Glycine max Uncharacterized protein (LOC100811673)

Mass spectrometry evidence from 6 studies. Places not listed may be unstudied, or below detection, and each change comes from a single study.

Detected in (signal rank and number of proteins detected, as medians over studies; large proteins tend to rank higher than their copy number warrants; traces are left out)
- seed: rank 290 of 3500 (1 study)
- tofu: rank 250 of 1300 (1 study)
- alternative protein food: rank 520 of 4300 (1 study)
- root: rank 860 of 5500 (1 study)
- radicle: rank 1800 of 3100 (1 study)
- leaf: rank 2800 of 7200 (1 study)